**atpA (ATP synthase subunit alpha), Zymomonas mobilis**

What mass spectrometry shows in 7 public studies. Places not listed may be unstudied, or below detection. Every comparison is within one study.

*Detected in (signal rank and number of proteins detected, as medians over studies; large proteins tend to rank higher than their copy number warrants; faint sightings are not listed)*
cultured cells | no. 17 of 1500 (7 studies, 8 to 26)

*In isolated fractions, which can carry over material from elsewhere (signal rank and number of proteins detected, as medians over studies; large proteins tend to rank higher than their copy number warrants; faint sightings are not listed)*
cultured cells, culture medium | no. 41 of 1200 (1 study)

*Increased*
100% hydrolysate vs minimal medium, in Zymomonas mobilis ZM4 cultures grown anaerobically: 1.9× (n=3)

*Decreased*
cellobiose-adapted growth vs glucose growth, in cell pellets of Zymomonas mobilis ZM4 expressing Caulobacter crescentus glycosyl hydrolase GH3: 1.8× (n=3)
sucrose-adapted growth vs glucose growth, in extracellular fraction (culture supernatant) of Zymomonas mobilis ZM4 expressing Caulobacter crescentus glycosyl hydrolase GH3: 1.6× (n=3)
aerobic vs anaerobic growth, rich medium, growth phase, in Zymomonas mobilis ZM4 cells grown in rich medium with glucose: 1.7× (n=3)
aerobic vs anaerobic growth, rich medium, stationary phase, in Zymomonas mobilis ZM4 cells grown in rich medium with glucose: 1.6× (n=3)
minimal vs rich medium, anaerobic, growth phase, in Zymomonas mobilis ZM4 cells grown in minimal medium with glucose vs Zymomonas mobilis ZM4 cells grown in rich medium with glucose: 1.5× (n=3)